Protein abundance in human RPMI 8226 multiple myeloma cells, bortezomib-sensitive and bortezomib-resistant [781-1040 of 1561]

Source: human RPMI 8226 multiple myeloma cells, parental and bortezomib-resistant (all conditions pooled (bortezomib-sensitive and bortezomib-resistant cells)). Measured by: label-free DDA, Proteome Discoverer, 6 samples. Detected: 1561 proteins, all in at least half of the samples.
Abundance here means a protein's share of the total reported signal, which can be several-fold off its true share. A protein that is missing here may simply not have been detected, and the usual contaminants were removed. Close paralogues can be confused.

| Symbol | Protein id | Share (ppm) |
| --- | --- | --- |
| FARSA | K7ER00 | 120 |
| BSG | P35613 | 120 |
| DHX15 | O43143 | 120 |
| VBP1 | P61758 | 120 |
| RTRAF | Q9Y224 | 120 |
| MRPL41 | Q8IXM3 | 120 |
| EPHX1 | P07099 | 120 |
| FLNB | O75369 | 120 |
| SRP68 | Q9UHB9 | 120 |
| SNRPC | A0A0A0MRR7 | 120 |
| ARHGDIA | P52565 | 120 |
| PDCD5 | O14737 | 120 |
| NOMO1 | A0A087X117 | 120 |
| USP5 | P45974 | 120 |
| GUSB | P08236 | 120 |
| ARPC1B | O15143 | 120 |
| GLA | P06280 | 120 |
| PRKAR1A | P10644 | 120 |
| PRPF4 | O43172 | 120 |
| FTL | P02792 | 120 |
| CLTA | P09496 | 120 |
| GPX1 | P07203 | 120 |
| HEXA | H3BP20 | 120 |
| NDUFB9 | Q9Y6M9 | 120 |
| NUDT5 | A6NFX8 | 120 |
| LRRC47 | Q8N1G4 | 120 |
| BCL2L2 | Q92843 | 120 |
| HCFC1 | A6NEM2 | 120 |
| ABHD11 | Q8NFV4 | 120 |
| SRSF10 | O75494 | 120 |
| KPNA2 | P52292 | 120 |
| AFG3L2 | Q9Y4W6 | 120 |
| NNT | Q13423 | 120 |
| TSR1 | Q2NL82 | 120 |
| RPL21 | P46778 | 120 |
| RANBP2 | P49792 | 120 |
| TXNRD1 | Q16881 | 120 |
| POLR1C | O15160 | 120 |
| CLPP | Q16740 | 110 |
| DNAJB1 | P25685 | 110 |
| SEPTIN2 | Q15019 | 110 |
| PSMD6 | Q15008 | 110 |
| HDAC2 | Q92769 | 110 |
| HMOX2 | A0A087WT44 | 110 |
| SART1 | O43290 | 110 |
| DYNLL1 | P63167 | 110 |
| STK24 | Q9Y6E0 | 110 |
| RPL30 | P62888 | 110 |
| TOMM22 | Q9NS69 | 110 |
| PSMC5 | P62195 | 110 |
| PPP2CA | P67775 | 110 |
| SLC3A2 | P08195 | 110 |
| OSTF1 | Q92882 | 110 |
| NSUN2 | Q08J23 | 110 |
| RPL31 | B7Z4C8 | 110 |
| TIMM8B | G3XAN8 | 110 |
| LETM1 | O95202 | 110 |
| RCC2 | Q9P258 | 110 |
| DCTPP1 | Q9H773 | 110 |
| DNAJC10 | Q8IXB1 | 110 |
| SQSTM1 | Q13501 | 110 |
| AASDHPPT | Q9NRN7 | 110 |
| ADGRE5 | P48960 | 110 |
| HNRNPUL1 | Q9BUJ2 | 110 |
| TAP1 | A0A140T9T7 | 110 |
| RPL26 | P61254 | 110 |
| SRP72 | O76094 | 110 |
| GLG1 | Q92896 | 110 |
| CALM2 | E7EMB3 | 110 |
| NFS1 | Q9Y697 | 110 |
| HABP2 | Q14520 | 110 |
| UFC1 | Q9Y3C8 | 110 |
| CAPRIN1 | Q14444 | 110 |
| TKFC | Q3LXA3 | 110 |
| MOGS | Q13724 | 110 |
| AK4 | P27144 | 100 |
| TMEM109 | Q9BVC6 | 100 |
| HAT1 | O14929 | 100 |
| AIMP2 | Q13155 | 100 |
| SART3 | Q15020 | 100 |
| NUCB2 | A0A087WSV8 | 100 |
| STUB1 | Q9UNE7 | 100 |
| DDX46 | A0A0C4DG89 | 100 |
| SGTA | O43765 | 100 |
| RBM39 | Q14498 | 100 |
| DNAJA2 | O60884 | 100 |
| PRMT5 | O14744 | 100 |
| MTA2 | O94776 | 100 |
| PSMA5 | P28066 | 100 |
| RPL7 | P18124 | 100 |
| CLPX | O76031 | 100 |
| SNX5 | Q9Y5X3 | 100 |
| DDX1 | Q92499 | 100 |
| KCTD12 | Q96CX2 | 100 |
| EIF4B | E7EX17 | 100 |
| TARDBP | Q13148 | 100 |
| SNRPD3 | P62318 | 100 |
| DNASE2 | O00115 | 99 |
| EIF3K | Q9UBQ5 | 99 |
| ATP5B | F8W079 | 99 |
| RPL29 | P47914 | 98 |
| BTF3 | P20290 | 98 |
| PNPO | Q9NVS9 | 98 |
| IK | Q13123 | 97 |
| UCHL3 | P15374 | 97 |
| NLN | Q9BYT8 | 97 |
| TES | Q9UGI8 | 96 |
| APRT | P07741 | 96 |
| PITPNB | P48739 | 96 |
| HARS1 | P12081 | 96 |
| SF3B6 | Q9Y3B4 | 96 |
| COPZ1 | F8VVA7 | 96 |
| HSPA14 | Q0VDF9 | 95 |
| WARS1 | P23381 | 95 |
| SLC25A6 | P12236 | 95 |
| AHSA1 | O95433 | 95 |
| GRPEL1 | Q9HAV7 | 95 |
| NOP10 | Q9NPE3 | 94 |
| NOB1 | Q9ULX3 | 94 |
| GCDH | Q92947 | 93 |
| CKAP5 | Q14008 | 93 |
| PRKAR2A | P13861 | 93 |
| RBM10 | P98175 | 93 |
| NDUFS3 | O75489 | 93 |
| SUMF2 | J3KQJ1 | 93 |
| PPL | O60437 | 92 |
| SNRPA1 | P09661 | 92 |
| SERBP1 | Q8NC51 | 91 |
| SRI | P30626 | 91 |
| CTSZ | Q9UBR2 | 91 |
| RAP1B | P61224 | 91 |
| UBE2G2 | P60604 | 91 |
| ATP1B3 | P54709 | 91 |
| GFM2 | Q969S9 | 91 |
| SPCS2 | E9PI68 | 90 |
| MRPL43 | Q8N983 | 90 |
| SNX3 | O60493 | 90 |
| NAP1L4 | Q99733 | 89 |
| PHPT1 | Q9NRX4 | 89 |
| TMOD3 | Q9NYL9 | 89 |
| MTHFD2 | P13995 | 89 |
| RAB1A | P62820 | 89 |
| BCAT2 | O15382 | 89 |
| GALK1 | P51570 | 88 |
| TRA2A | Q13595 | 88 |
| SF3B5 | Q9BWJ5 | 88 |
| POLR2B | P30876 | 88 |
| PAFAH1B2 | P68402 | 87 |
| RPL13A | M0QYS1 | 87 |
| ITPA | Q9BY32 | 87 |
| LSM7 | Q9UK45 | 86 |
| ATP2A2 | P16615 | 86 |
| SNX6 | A0A0A0MRI2 | 86 |
| DNAJC7 | Q99615 | 86 |
| ERAP1 | Q9NZ08 | 85 |
| CNBP | P62633 | 85 |
| GATM | P50440 | 85 |
| COA7 | Q96BR5 | 85 |
| PPIG | Q13427 | 85 |
| RAB11B | Q15907 | 84 |
| GET3 | O43681 | 84 |
| KATNAL2 | Q8IYT4 | 84 |
| SRSF5 | Q13243 | 83 |
| MIA3 | Q5JRA6 | 83 |
| SEC31A | D6REX3 | 83 |
| MTCH2 | Q9Y6C9 | 82 |
| MDC1 | Q14676 | 82 |
| PPIH | O43447 | 82 |
| CYB5R3 | P00387 | 82 |
| SRSF6 | Q13247 | 82 |
| hCG_2043426 | F6QDS0 | 82 |
| ACOT7 | O00154 | 82 |
| EIF3L | B0QY89 | 81 |
| PRPF40A | O75400 | 81 |
| MRPL19 | P49406 | 81 |
| MAP2K1 | Q02750 | 81 |
| TSFM | P43897 | 81 |
| ETF1 | P62495 | 81 |
| NAXE | Q8NCW5 | 80 |
| CHMP2A | O43633 | 80 |
| CCDC124 | Q96CT7 | 80 |
| PFDN6 | O15212 | 80 |
| VPS4B | O75351 | 80 |
| LAMP1 | P11279 | 80 |
| UBR4 | Q5T4S7 | 79 |
| DBNL | Q9UJU6 | 79 |
| CSDE1 | O75534 | 79 |
| NSFL1C | Q9UNZ2 | 79 |
| PIN4 | Q9Y237 | 78 |
| FLOT1 | O75955 | 78 |
| DBI | P07108 | 78 |
| SRSF11 | Q05519 | 78 |
| PSMA6 | G3V5Z7 | 78 |
| NUDT21 | O43809 | 77 |
| SULT1A1 | P50225 | 77 |
| A0A0B4J203 | A0A0B4J203 | 77 |
| ERH | P84090 | 77 |
| SRPK2 | P78362 | 77 |
| NUP153 | P49790 | 76 |
| CAND1 | Q86VP6 | 76 |
| SMC3 | Q9UQE7 | 76 |
| GNB1 | P62873 | 75 |
| CAP1 | Q01518 | 75 |
| GSN | P06396 | 75 |
| NUP210 | Q8TEM1 | 75 |
| PCP4 | P48539 | 75 |
| BCR | P11274 | 75 |
| ASMTL | O95671 | 75 |
| PLBD2 | Q8NHP8 | 75 |
| GPD1 | P21695 | 75 |
| MAGEA9 | P43362 | 75 |
| PRPF19 | Q9UMS4 | 74 |
| ARHGAP4 | P98171 | 74 |
| IGF2BP2 | F8W930 | 74 |
| LSM3 | P62310 | 74 |
| EIF6 | P56537 | 74 |
| MRPL16 | Q9NX20 | 74 |
| COPB1 | P53618 | 74 |
| RBM25 | P49756 | 73 |
| RPS23 | P62266 | 73 |
| TWF2 | Q6IBS0 | 73 |
| PEG10 | A0A087WX23 | 73 |
| METAP1 | P53582 | 73 |
| SDHA | P31040 | 73 |
| GRHPR | Q9UBQ7 | 73 |
| SPCS1 | Q9Y6A9 | 72 |
| DDB1 | Q16531 | 72 |
| FN1 | P02751 | 72 |
| DHFR | P00374 | 72 |
| MPI | P34949 | 71 |
| FAM120A | Q9NZB2 | 71 |
| NAT10 | Q9H0A0 | 71 |
| PREB | Q9HCU5 | 71 |
| AGK | Q53H12 | 71 |
| CBX5 | P45973 | 71 |
| FAHD2A | Q96GK7 | 71 |
| HYPK | Q9NX55 | 70 |
| NPLOC4 | Q8TAT6 | 70 |
| BZW2 | Q9Y6E2 | 70 |
| TIMM44 | O43615 | 69 |
| SAFB2 | Q14151 | 69 |
| TARS2 | Q9BW92 | 69 |
| ABCF2 | Q9UG63 | 69 |
| MEMO1 | Q9Y316 | 68 |
| PPIL1 | Q9Y3C6 | 68 |
| FXR1 | P51114 | 68 |
| FAM162A | Q96A26 | 68 |
| HSDL2 | Q6YN16 | 68 |
| PRPF6 | O94906 | 68 |
| RAC1 | P63000 | 68 |
| MRPS22 | P82650 | 68 |
| PITRM1 | Q5JRX3 | 68 |
| GMPPB | Q9Y5P6 | 68 |
| BAZ1B | Q9UIG0 | 68 |
| HDLBP | A0A024R4E5 | 67 |
| PKLR | P30613 | 67 |
| TIMM9 | Q9Y5J7 | 67 |
| FXN | Q16595 | 67 |
| TFAM | Q00059 | 67 |
| CDC5L | Q99459 | 67 |